## FTN_1564 Fatty acid desaturase, Francisella tularensis

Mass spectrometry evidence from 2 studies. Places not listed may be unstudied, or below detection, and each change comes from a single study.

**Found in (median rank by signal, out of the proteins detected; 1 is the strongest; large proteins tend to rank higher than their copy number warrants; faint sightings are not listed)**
  cultured cells	#440 of 1300 (1 study)

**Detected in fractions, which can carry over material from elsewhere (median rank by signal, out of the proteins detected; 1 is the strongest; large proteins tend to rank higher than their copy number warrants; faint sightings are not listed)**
  cultured cells, membranes	#97 of 1100 (1 study)

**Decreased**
  lpxD1 null mutant vs wild type, both at 18 °C, in membrane-enriched fraction of Francisella tularensis subsp. novicida U112 cultures: 2.1x (n=3)
  lpxD1 null mutant vs wild type, both at 21 °C, in membrane-enriched fraction of Francisella tularensis subsp. novicida U112 cultures: 2.2x (n=3)